Sus scrofa UBQLN2 (Ubiquilin 2)

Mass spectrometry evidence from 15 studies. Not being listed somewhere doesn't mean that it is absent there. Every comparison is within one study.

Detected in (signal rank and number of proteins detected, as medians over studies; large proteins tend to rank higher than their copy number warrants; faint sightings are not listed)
heart left ventricle | rank 630 of 3500 (1 study)
liver | rank 1100 of 5600 (1 study)
ileum | rank 890 of 3300 (1 study)
jejunum | rank 1100 of 3500 (1 study)
stomach pylorus | rank 1000 of 3000 (1 study)
duodenum | rank 1200 of 3500 (1 study)
distal colon | rank 1100 of 3200 (1 study)
proximal colon | rank 1200 of 3500 (1 study)
stomach fundus | rank 1100 of 2400 (1 study)
pancreas | rank 1800 of 6500 (2 studies, 990 to 2600)
lung | rank 1300 of 2800 (2 studies, 300 to 2200)
fermented sausage (Sus scrofa with Lactococcus lactis) | rank 1100 of 1900 (1 study)
IPEC-J2 cells | rank 1200 of 2000 (1 study)
IPEC-J2 cells (Sus scrofa with Salmonella enterica) | rank 1300 of 2100 (1 study)
skeletal muscle | rank 1500 of 3000 (1 study)
pancreatic ductal organoids | rank 2700 of 8300 (1 study)
caudate nucleus | rank 2200 of 5100 (1 study)
cecum | rank 1900 of 3500 (1 study)
cerebral cortex | rank 2200 of 4600 (1 study)
longissimus dorsi muscle | rank 2400 of 5100 (1 study)
lung | rank 3200 of 6100 (1 study)
pituitary gland | rank 3600 of 6400 (1 study)